Soluble proteome of Hsf1-depleted, Msn2/Msn4-deleted yeast versus wild type after 60 min at 42 °C

Budding yeast relies on three transcription factors for its heat stress response: Hsf1, which drives chaperone genes, and the partly redundant Msn2 and Msn4, which drive a broad general stress and metabolic program. Hsf1 is essential, so it was removed from the nucleus by anchor-away, in which rapamycin tethers a tagged Hsf1 to a ribosomal protein, in cells also lacking MSN2 and MSN4. Mutant and wild-type cells were heated to 42 °C for 60 min. Lysates were ultracentrifuged, and this comparison uses the soluble supernatant.

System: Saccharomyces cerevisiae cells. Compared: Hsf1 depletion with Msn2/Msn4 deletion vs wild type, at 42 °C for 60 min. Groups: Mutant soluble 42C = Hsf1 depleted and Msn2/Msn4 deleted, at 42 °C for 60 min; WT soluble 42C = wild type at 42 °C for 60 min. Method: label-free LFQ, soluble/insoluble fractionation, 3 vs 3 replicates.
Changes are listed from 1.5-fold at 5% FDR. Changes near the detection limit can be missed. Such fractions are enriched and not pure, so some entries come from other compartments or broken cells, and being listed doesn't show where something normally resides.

Of 2351 proteins compared, 79 were higher and 217 lower in “Mutant soluble 42C” than in “WT soluble 42C”.

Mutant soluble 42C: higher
Symbol	Accession	Protein name	Fold change	Consistent replicates	q
HAC1	P41546	Transcriptional activator HAC1	22x	3/3	5e-05
GRX8	Q05926	Glutaredoxin-8	7x	3/3	0.003
TAF1	P46677	Transcription initiation factor TFIID subunit 1	5.7x	3/3	0.01
YLR413W	Q06689	Cell membrane protein YLR413W	5.5x	3/3	0.002
HSP150	P32478	Cell wall mannoprotein HSP150	4.6x	3/3	0.0002
IMD2	P38697	Inosine-5'-monophosphate dehydrogenase 2	3.5x	3/3	0.0002
EXO84	P38261	Exocyst complex component EXO84	3.2x	2/2	0.02
DIA1	P54005	Protein DIA1	3x	3/3	0.02
YDR239C	Q03780	Uncharacterized protein YDR239C	2.9x	3/3	0.03
AAD16	Q02895	Putative aryl-alcohol dehydrogenase AAD16	2.7x	3/3	0.05
CIT2	P08679	Citrate synthase, peroxisomal	2.7x	3/3	0.002
NPY1	P53164	NAD-capped RNA hydrolase NPY1	2.6x	3/3	0.004
MET12	P46151	Methylenetetrahydrofolate reductase 1	2.5x	3/3	0.02
SPC19	Q03954	DASH complex subunit SPC19	2.4x	3/3	0.02
SRB6	P32570	Mediator of RNA polymerase II transcription subunit 22	2.4x	3/3	0.04
RPP1B	P10622	Large ribosomal subunit protein P1B	2.3x	3/3	0.01
RSM22	P36056	Ribosome assembly protein RSM22, mitochondrial	2.3x	3/3	0.03
ZIM17	P42844	Mitochondrial protein import protein ZIM17	2.3x	3/3	0.006
MIC19	P43594	MICOS complex subunit MIC19	2.3x	3/3	0.03
YKE2	P52553	Prefoldin subunit 6	2.2x	3/3	0.008
CIS3	P47001	Cell wall mannoprotein CIS3	2.2x	3/3	0.02
MCT1	Q12283	Malonyl CoA-acyl carrier protein transacylase, mitochondrial	2.2x	3/3	0.03
CWC15	Q03772	Pre-mRNA-splicing factor CWC15	2.2x	3/3	0.04
SAG1	P20840	Alpha-agglutinin	2.2x	3/3	0.03
GFD1	Q04839	mRNA transport factor GFD1	2.1x	3/3	0.02
CCA1	P21269	CCA tRNA nucleotidyltransferase, mitochondrial	2.1x	3/3	0.03
ACB1	P31787	Acyl-CoA-binding protein	2.1x	3/3	0.01
HTL1	Q9URQ5	High temperature lethal protein 1	2.1x	3/3	0.03
RQT4	P36119	RQC trigger complex subunit RQT4	2.1x	3/3	0.04
HMF1	P40037	Protein HMF1	2x	3/3	0.003
EGD1	Q02642	Nascent polypeptide-associated complex subunit beta-1	1.9x	3/3	0.009
MET14	Q02196	Adenylyl-sulfate kinase	1.9x	3/3	0.03
ECM14	P38836	Inactive metallocarboxypeptidase ECM14	1.9x	3/3	0.004
THI80	P35202	Thiamine pyrophosphokinase	1.9x	3/3	0.02
COX4	P04037	Cytochrome c oxidase subunit 4, mitochondrial	1.9x	3/3	0.003
YMR295C	Q03559	Uncharacterized protein YMR295C	1.9x	3/3	0.01
DRE2	P36152	Fe-S cluster assembly protein DRE2	1.8x	3/3	0.008
CDC8	P00572	Thymidylate kinase	1.8x	3/3	0.04
AIM2	P39721	Protein AIM2	1.8x	3/3	0.01
HTA2/HTA1	P04912	Histone H2A.2	1.8x	3/3	0.002
MLC2	Q06580	Myosin light chain 2	1.8x	3/3	0.03
SSO2	P39926	Protein SSO2	1.8x	3/3	0.05
EFM1	P38732	Protein-lysine N-methyltransferase EFM1	1.8x	3/3	0.04
VPS4	P52917	Vacuolar protein sorting-associated protein 4	1.8x	3/3	0.05
SEC16	P48415	COPII coat assembly protein SEC16	1.8x	3/3	0.03
MHT1	Q12525	Homocysteine S-methyltransferase 1	1.8x	3/3	0.04
YFR016C	P43597	Uncharacterized protein YFR016C	1.8x	3/3	0.03
NIT3	P49954	Omega-amidase NIT3	1.7x	3/3	0.02
PFY1	P07274	Profilin	1.7x	3/3	0.02
CAR1	P00812	Arginase	1.7x	3/3	0.02
PAN6	P40459	Pantoate--beta-alanine ligase	1.7x	3/3	0.006
BBC1	P47068	Myosin tail region-interacting protein MTI1	1.7x	3/3	0.03
COX6	P00427	Cytochrome c oxidase subunit 6, mitochondrial	1.7x	3/3	0.01
CBF1	P17106	Centromere-binding protein 1	1.7x	3/3	0.02
PPA2	P28239	Inorganic pyrophosphatase, mitochondrial	1.7x	3/3	0.02
IMD3	P50095	Inosine-5'-monophosphate dehydrogenase 3	1.7x	3/3	0.0008
MET17	P06106	Homocysteine/cysteine synthase	1.7x	3/3	0.009
ARF2	P19146	ADP-ribosylation factor 2	1.7x	3/3	0.01
NPC2	Q12408	Phosphatidylglycerol/phosphatidylinositol transfer protein	1.7x	3/3	0.04
MLC1	P53141	Myosin light chain 1	1.7x	3/3	0.01
NUP159	P40477	Nucleoporin NUP159	1.7x	3/3	0.01
RPP2B	P02400	Large ribosomal subunit protein P2B	1.7x	3/3	0.004
TPM2	P40414	Tropomyosin-2	1.6x	3/3	0.006
NMA1	Q06178	Nicotinamide/nicotinic acid mononucleotide adenylyltransferase 1	1.6x	3/3	0.04
YLR179C	Q06252	Uncharacterized protein YLR179C	1.6x	3/3	0.02
HRP1	Q99383	Nuclear polyadenylated RNA-binding protein 4	1.6x	3/3	0.02
GRX5	Q02784	Monothiol glutaredoxin-5, mitochondrial	1.6x	3/3	0.02
LSC2	P53312	Succinate--CoA ligase [ADP-forming] subunit beta, mitochondrial	1.6x	3/3	0.02
ADH6	Q04894	NADP-dependent alcohol dehydrogenase 6	1.6x	3/3	0.004
YPR1	Q12458	Aldehyde reductase YPR1	1.6x	3/3	0.01
MET6	P05694	5-methyltetrahydropteroyltriglutamate--homocysteine methyltransferase	1.6x	3/3	0.002
FPR2	P32472	Peptidyl-prolyl cis-trans isomerase FPR2	1.6x	3/3	0.05
RTR1	P40084	RNA polymerase II subunit B1 CTD phosphatase RTR1	1.5x	3/3	0.05
ADE8	P04161	Phosphoribosylglycinamide formyltransferase	1.5x	3/3	0.05
TPM1	P17536	Tropomyosin-1	1.5x	3/3	0.02
COF1	Q03048	Cofilin	1.5x	3/3	0.005
ATP7	P30902	ATP synthase subunit d, mitochondrial	1.5x	3/3	0.04
PNP1	Q05788	Purine nucleoside phosphorylase	1.5x	3/3	0.04
MET22	P32179	3'(2'),5'-bisphosphate nucleotidase	1.5x	3/3	0.02

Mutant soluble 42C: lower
Gene	Accession	Protein name	Fold change	Consistent replicates	q
RTC3	P38804	Restriction of telomere capping protein 3	270x	3/3	1e-07
HSP12	P22943	12 kDa heat shock protein	200x	3/3	1e-07
TFS1	P14306	Carboxypeptidase Y inhibitor	190x	2/2	0.0008
SSA4	P22202	Heat shock protein SSA4	190x	3/3	0.003
GPH1	P06738	Glycogen phosphorylase	190x	2/2	4e-05
YMR090W	Q04304	UPF0659 protein YMR090W	190x	3/3	4e-05
ALD3	P54114	Aldehyde dehydrogenase [NAD(P)+] 2	110x	3/3	7e-05
HSP26	P15992	Heat shock protein 26	86x	3/3	3e-06
PGM2	P37012	Phosphoglucomutase 2	72x	3/3	6e-05
AIM17	P23180	Probable oxidoreductase AIM17	48x	3/3	1e-05
DBP3	P20447	ATP-dependent RNA helicase DBP3	44x	3/3	6e-05
CYC7	P00045	Cytochrome c isoform 2	20x	2/2	0.0001
BMS1	Q08965	Ribosome biogenesis protein BMS1	19x	3/3	0.003
NEW1	Q08972	[NU+] prion formation protein 1	19x	3/3	0.0008
NUG1	P40010	Nuclear GTP-binding protein NUG1	17x	3/3	0.004
DBP2	P24783	ATP-dependent RNA helicase DBP2	17x	2/2	0.007
HSP104	P31539	Heat shock protein 104	14x	3/3	0.0001
YGR250C	P53316	Uncharacterized RNA-binding protein YGR250C	13x	2/2	0.0008
HSP78	P33416	Heat shock protein 78, mitochondrial	13x	3/3	1e-06
TMA17	Q12513	Translation machinery-associated protein 17	13x	3/3	0.0004
PNC1	P53184	Nicotinamidase	12x	3/3	3e-05
BDH1	P39714	(R,R)-butanediol dehydrogenase	12x	3/3	2e-05
LSG1	P53145	Large subunit GTPase 1	12x	2/2	0.0001
HXK1	P04806	Hexokinase-1	12x	3/3	3e-06
NOG2	P53742	Nucleolar GTP-binding protein 2	11x	3/3	0.006
GBP2	P25555	Serine/arginine (SR)-type shuttling mRNA binding protein GBP2	11x	3/3	0.005
GLK1	P17709	Glucokinase-1	9x	3/3	2e-05
OLA1	P38219	Obg-like ATPase 1	8.5x	3/3	3e-05
MAP1	Q01662	Methionine aminopeptidase 1	8.5x	2/2	0.001
RRP12	Q12754	Ribosomal RNA-processing protein 12	8.5x	3/3	0.0004
PMR1	P13586	Calcium-transporting ATPase 1	8.2x	2/2	0.04
ERO1	Q03103	Endoplasmic oxidoreductin-1	7.9x	2/2	0.009
TPS1	Q00764	Alpha,alpha-trehalose-phosphate synthase [UDP-forming] 56 kDa subunit	7.3x	3/3	5e-05
PMT4	P46971	Dolichyl-phosphate-mannose--protein mannosyltransferase 4	7.1x	2/2	0.007
TDH1	P00360	Glyceraldehyde-3-phosphate dehydrogenase 1	6.7x	3/3	0.0002
NCP1	P16603	NADPH--cytochrome P450 reductase	6.7x	3/3	0.04
ETT1	Q08421	Enhancer of translation termination 1	6.3x	3/3	0.0002
NOP4	P37838	Nucleolar protein 4	6.3x	3/3	0.02
HSP82	P02829	ATP-dependent molecular chaperone HSP82	6.2x	3/3	7e-05
YNL108C	P53929	Uncharacterized protein YNL108C	6x	3/3	0.003
KEL3	Q08979	Kelch repeat-containing protein 3	5.9x	3/3	0.001
UTP7	P40055	U3 small nucleolar RNA-associated protein 7	5.9x	2/2	0.002
NNR1	P40165	NAD(P)H-hydrate epimerase	5.9x	3/3	0.001
TPS2	P31688	Trehalose-phosphatase	5.8x	3/3	2e-05
SCH9	P11792	Serine/threonine-protein kinase SCH9	5.4x	3/3	0.0009
DED1	P06634	ATP-dependent RNA helicase DED1	5.4x	3/3	4e-05
YGP1	P38616	Protein YGP1	5.4x	3/3	0.0004
HSP31	Q04432	Glutathione-independent glyoxalase HSP31	5.2x	3/3	8e-05
YET3	Q07451	Endoplasmic reticulum transmembrane protein 3	4.9x	3/3	0.02
SSE2	P32590	Heat shock protein homolog SSE2	4.7x	3/3	0.02
PWP2	P25635	Periodic tryptophan protein 2	4.7x	3/3	0.04
GRE3	P38715	NADPH-dependent aldose reductase GRE3	4.7x	3/3	3e-05
FAA4	P47912	Long-chain-fatty-acid--CoA ligase 4	4.6x	3/3	0.04
PNO1	Q99216	Pre-rRNA-processing protein PNO1	4.5x	2/2	0.01
HGH1	P48362	Protein HGH1	4.5x	3/3	0.002
GPM2	Q12008	Phosphoglycerate mutase 2	4.5x	2/2	0.005
KRE33	P53914	RNA cytidine acetyltransferase	4.4x	2/2	0.02
FES1	P38260	Hsp70 nucleotide exchange factor FES1	4.4x	3/3	8e-05
ARO1	P08566	Pentafunctional AROM polypeptide	4.3x	3/3	0.05
RAD51	P25454	DNA repair protein RAD51	4.1x	2/2	0.02
DCP1	Q12517	mRNA-decapping enzyme subunit 1	4x	3/3	0.01
YJR096W	P47137	Uncharacterized oxidoreductase YJR096W	4x	3/3	0.005
ATG42	P38109	Vacuolar serine-type carboxypeptidase ATG42	3.9x	3/3	0.002
GOR1	P53839	Glyoxylate reductase 1	3.8x	3/3	0.001
TOM40	P23644	Mitochondrial import receptor subunit TOM40	3.8x	2/2	0.02
XPT1	P47165	Xanthine phosphoribosyltransferase 1	3.8x	3/3	0.01
NRP1	P32770	Putative RNA-binding protein involved in heterochromatin assembly	3.7x	3/3	0.01
TAE1	P38340	Alpha N-terminal protein methyltransferase 1	3.7x	3/3	0.003
SLM4	P38247	Protein SLM4	3.7x	3/3	0.007
OTU1	P43558	Ubiquitin thioesterase OTU1	3.7x	2/2	0.01
ERG7	P38604	Lanosterol synthase ERG7	3.7x	3/3	0.04
APA1	P16550	Protein APA1	3.6x	3/3	0.0006
SUP45	P12385	Eukaryotic peptide chain release factor subunit 1	3.5x	3/3	0.003
SSA1	P10591	Heat shock protein SSA1	3.5x	3/3	0.0009
IMP4	P53941	U3 small nucleolar ribonucleoprotein protein IMP4	3.4x	3/3	0.007
SDS24	P38314	Protein SDS24	3.4x	2/2	0.01
RSC2	Q06488	Chromatin structure-remodeling complex subunit RSC2	3.4x	3/3	0.003
RRP6	Q12149	Exosome complex exonuclease RRP6	3.3x	2/2	0.01
YPR127W	Q06494	Putative pyridoxal reductase	3.3x	3/3	0.009
PRX1	P34227	Peroxiredoxin PRX1, mitochondrial	3.3x	3/3	0.0004
MAE1	P36013	NAD-dependent malic enzyme, mitochondrial	3.3x	3/3	0.002
APE1	P14904	Vacuolar aminopeptidase 1	3.2x	3/3	0.0004
RSC3	Q06639	Chromatin structure-remodeling complex protein RSC3	3.2x	3/3	0.05
MBF1	O14467	Multiprotein-bridging factor 1	3.2x	3/3	0.001
YPR172W	Q06608	Pyridoxamine 5'-phosphate oxidase homolog	3.1x	3/3	0.002
CYB2	P00175	L-lactate dehydrogenase (cytochrome)	3.1x	2/2	0.003
SYO1	Q07395	Synchronized import protein 1	3.1x	2/2	0.03
RLP7	P40693	Ribosome biogenesis protein RLP7	3.1x	3/3	0.003
YHR138C	P38841	Uncharacterized protein YHR138C	3x	3/3	0.006
HCA4	P20448	ATP-dependent RNA helicase HCA4	3x	3/3	0.04
EMI2	Q04409	Putative glucokinase-2	3x	3/3	0.009
AHP1	P38013	Peroxiredoxin AHP1	3x	3/3	0.004
FMP46	P36141	Putative redox protein FMP46, mitochondrial	3x	3/3	0.02
TSR2	Q06672	Pre-rRNA-processing protein TSR2	3x	3/3	0.02
GPM3	Q12326	Phosphoglycerate mutase 3	3x	2/2	0.03
PSP2	P50109	Protein PSP2	2.9x	3/3	0.01
SIS1	P25294	Protein SIS1	2.9x	3/3	0.0001
UTP22	P53254	U3 small nucleolar RNA-associated protein 22	2.8x	3/3	0.02
YDL124W	Q07551	NADPH-dependent alpha-keto amide reductase	2.7x	3/3	0.0007
CYB5	P40312	Cytochrome b5	2.7x	3/3	0.04
PBI2	P0CT04	Protease B inhibitor 2	2.6x	3/3	0.02
HCH1	P53834	Hsp90 co-chaperone HCH1	2.6x	3/3	0.006
YDR262W	Q12331	FAS1 domain-containing protein YDR262W	2.6x	3/3	0.02
TMC1	Q08422	AN1-type zinc finger protein TMC1	2.6x	3/3	0.004
CYM1	P32898	Presequence protease, mitochondrial	2.5x	3/3	0.03
NOP7	P53261	Pescadillo homolog	2.5x	3/3	0.03
MRD1	Q06106	Multiple RNA-binding domain-containing protein 1	2.5x	3/3	0.01
CPR6	P53691	Peptidyl-prolyl cis-trans isomerase CPR6	2.5x	3/3	0.0002
ALD4	P46367	Potassium-activated aldehyde dehydrogenase, mitochondrial	2.5x	3/3	0.007
DUS3	Q06053	tRNA-dihydrouridine(47) synthase [NAD(P)(+)]	2.5x	3/3	0.007
YBR085C-A	O43137	Uncharacterized protein YBR085C-A	2.4x	3/3	0.0007
RRP5	Q05022	rRNA biogenesis protein RRP5	2.4x	3/3	0.004
ENO1	P00924	Enolase 1	2.4x	3/3	8e-05
ADE17	P38009	Bifunctional purine biosynthesis protein ADE17	2.3x	3/3	0.04
EFM5	P53200	Protein-lysine N-methyltransferase EFM5	2.3x	3/3	0.02
TEF4	P36008	Elongation factor 1-gamma 2	2.3x	3/3	0.007
SRO9	P25567	RNA-binding protein SRO9	2.3x	3/3	0.002
NAM7	P30771	ATP-dependent helicase NAM7	2.3x	3/3	0.007
UTH1	P36135	Probable secreted beta-glucosidase UTH1	2.3x	3/3	0.04
MRT4	P33201	Ribosome assembly factor MRT4	2.2x	3/3	0.003
UTP5	Q04177	U3 small nucleolar RNA-associated protein 5	2.2x	2/2	0.04
UGP1	P32861	UTP--glucose-1-phosphate uridylyltransferase	2.2x	3/3	0.0008
CSR1	Q06705	Phosphatidylinositol transfer protein CSR1	2.2x	3/3	0.02
DDR48	P18899	Stress protein DDR48	2.2x	3/3	0.009
YEF3	P16521	Elongation factor 3A	2.2x	3/3	0.005
ZUO1	P32527	Zuotin	2.1x	3/3	0.0006
LSP1	Q12230	Sphingolipid long chain base-responsive protein LSP1	2.1x	3/3	0.001
HAS1	Q03532	ATP-dependent RNA helicase HAS1	2.1x	3/3	0.006
NIP7	Q08962	60S ribosome subunit biogenesis protein NIP7	2.1x	3/3	0.03
TPS3	P38426	Trehalose synthase complex regulatory subunit TPS3	2.1x	3/3	0.003
GCY1	P14065	Glycerol 2-dehydrogenase (NADP(+))	2.1x	3/3	0.03
EFM4	P40516	Protein-lysine N-methyltransferase EFM4	2.1x	3/3	0.04
YTM1	Q12024	Ribosome biogenesis protein YTM1	2x	3/3	0.02
SSZ1	P38788	Ribosome-associated complex subunit SSZ1	2x	3/3	0.0004
YGR237C	P50089	Uncharacterized protein YGR237C	1.9x	3/3	0.04
RFS1	P38234	Protein RFS1	1.9x	3/3	0.04
NAN1	Q02931	NET1-associated nuclear protein 1	1.9x	3/3	0.01
XKS1	P42826	Xylulose kinase	1.9x	3/3	0.03
OPI10	Q08202	Protein OPI10	1.9x	3/3	0.03
UTP15	Q04305	U3 small nucleolar RNA-associated protein 15	1.9x	3/3	0.04
POR1	P04840	Non-selective voltage-gated ion channel 1	1.9x	3/3	0.02
BFR2	Q06631	Protein BFR2	1.9x	3/3	0.02
SSA2	P10592	Heat shock protein SSA2	1.9x	3/3	0.001
SOF1	P33750	Protein SOF1	1.9x	3/3	0.02
TRM2	P33753	tRNA (uracil(54)-C(5))-methyltransferase	1.9x	3/3	0.03
RLP24	Q07915	Ribosome biogenesis protein RLP24	1.9x	3/3	0.04
RRB1	Q04225	Ribosome assembly protein RRB1	1.9x	3/3	0.01
RPL4B	P49626	Large ribosomal subunit protein uL4B	1.9x	3/3	0.03
SMY2	P32909	Protein SMY2	1.8x	3/3	0.05
PPT1	P53043	Serine/threonine-protein phosphatase T	1.8x	3/3	0.04
GPD1	Q00055	Glycerol-3-phosphate dehydrogenase [NAD(+)] 1	1.8x	3/3	0.01
DAK1	P54838	Dihydroxyacetone kinase 1	1.8x	3/3	0.004
ARI1	P53111	NADPH-dependent aldehyde reductase ARI1	1.8x	3/3	0.01
CDC28	P00546	Cyclin-dependent kinase 1	1.8x	3/3	0.03
PRT1	P06103	Eukaryotic translation initiation factor 3 subunit B	1.8x	3/3	0.007
PRP43	P53131	Pre-mRNA-splicing factor ATP-dependent RNA helicase PRP43	1.8x	3/3	0.007
RPS31/RPL40B/RPL40A/…	P05759	Ubiquitin-ribosomal protein eS31 fusion protein	1.8x	3/3	0.02
MDH1	P17505	Malate dehydrogenase, mitochondrial	1.7x	3/3	0.001
UTP4	Q06679	U3 small nucleolar RNA-associated protein 4	1.7x	3/3	0.01
DCS1	Q06151	m7GpppX diphosphatase	1.7x	3/3	0.03
EIS1	Q05050	Eisosome protein 1	1.7x	3/3	0.02
YGR111W	P53265	Uncharacterized protein YGR111W	1.7x	3/3	0.05
HSC82	P15108	ATP-dependent molecular chaperone HSC82	1.7x	3/3	0.009
YLR257W	Q06146	Uncharacterized protein YLR257W	1.6x	3/3	0.003
KAR2	P16474	Endoplasmic reticulum chaperone BiP	1.6x	3/3	0.007
MRP8	P35719	Uncharacterized protein MRP8	1.6x	3/3	0.03
NOP2	P40991	25S rRNA (cytosine(2870)-C(5))-methyltransferase	1.6x	3/3	0.01
PUB1	P32588	Nuclear and cytoplasmic polyadenylated RNA-binding protein PUB1	1.6x	3/3	0.03
ARB1	P40024	ABC transporter ATP-binding protein ARB1	1.6x	3/3	0.003
ZPR1	P53303	Zinc finger chaperone ZPR1	1.6x	3/3	0.003
ERG8	P24521	Phosphomevalonate kinase	1.5x	3/3	0.01
ERB1	Q04660	Ribosome biogenesis protein ERB1	1.5x	3/3	0.03
LIA1	P47120	Deoxyhypusine hydroxylase	1.5x	3/3	0.006

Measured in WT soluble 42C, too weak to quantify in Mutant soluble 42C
Gene	Protein id	Protein	Replicates detected
RGI1	P40043	Respiratory growth induced protein 1	3/3
TMA10	Q06177	Translation machinery-associated protein 10	3/3
SOL4	P53315	6-phosphogluconolactonase 4	3/3
STF2	P16965	ATPase-stabilizing factor 15 kDa protein	3/3
GND2	P53319	6-phosphogluconate dehydrogenase, decarboxylating 2	3/3
GSY2	P27472	Glycogen [starch] synthase isoform 2	3/3
SSA3	P09435	Heat shock protein SSA3	3/3
HSP30	P25619	30 kDa heat shock protein	3/3
ENP2	P48234	Ribosome biogenesis protein ENP2	3/3
MSC1	Q03104	Meiotic sister chromatid recombination protein 1	3/3
GRE1	Q08969	Protein GRE1	3/3
YKL033W-A	Q86ZR7	Probable pseudouridine-5'-phosphatase YKL033W-A	3/3
EMW1	P42842	Essential for maintenance of the cell wall protein 1	3/3
RRP3	P38712	ATP-dependent rRNA helicase RRP3	3/3
RPL21B	Q12672	Large ribosomal subunit protein eL21B	3/3
TRL1	P09880	tRNA ligase	3/3
TSA2	Q04120	Peroxiredoxin TSA2	3/3
SCO1	P23833	Protein SCO1, mitochondrial	3/3
FRE7	Q12333	Ferric/cupric reductase transmembrane component 7	3/3
GLC3	P32775	1,4-alpha-glucan-branching enzyme	3/3
DIM1	P41819	Dimethyladenosine transferase	3/3
PIR3	Q03180	Cell wall mannoprotein PIR3	3/3
TDA1	Q03533	Serine/threonine-protein kinase TDA1	3/3
PYK2	P52489	Pyruvate kinase 2	3/3
YLR177W	Q06251	Uncharacterized protein YLR177W	3/3
HEM4	P06174	Uroporphyrinogen-III synthase	3/3
GGA1	Q06336	ADP-ribosylation factor-binding protein GGA1	3/3
LCP5	P40079	U3 small nucleolar ribonucleoprotein protein LCP5	3/3
NST1	P53935	Stress response protein NST1	3/3
FSH3	Q99369	Family of serine hydrolases 3	3/3
YPL245W	Q12179	Uncharacterized protein YPL245W	3/3
LOS1	P33418	Exportin-T	3/3
MSN2	P33748	Zinc finger protein MSN2	3/3
NGL2	Q03264	RNA exonuclease NGL2	3/3
PSP1	P50896	Protein PSP1	3/3
RIO2	P40160	Serine/threonine-protein kinase RIO2	3/3
EBS1	Q03466	Nonsense-mediated mRNA decay factor EBS1	3/3
ADP1	P25371	Probable ATP-dependent permease	3/3
BUD7	Q08754	Bud site selection protein 7	3/3
SPG4	Q04438	Stationary phase protein 4	3/3
RKM1	Q08961	Ribosomal lysine N-methyltransferase 1	3/3
SRX1	P36077	Sulfiredoxin	3/3
SWI6	P09959	Regulatory protein SWI6	3/3
ERG25	P53045	C-4 methylsterol oxidase ERG25	3/3

Heat-inducible chaperones (SSA4, SSA3, HSP26, HSP104, HSP78) and general stress proteins (HSP12, GPH1, PGM2, TFS1, ALD3, GSY2) are far lower in the mutant or not detected, fitting the loss of Hsf1 and Msn2/4. Several ribosome biogenesis factors (BMS1, NUG1, NOG2, LSG1, DBP3) are also lower. Because this comparison uses only the soluble fraction, a lower value can mean a protein moved into aggregates rather than that less of it was made.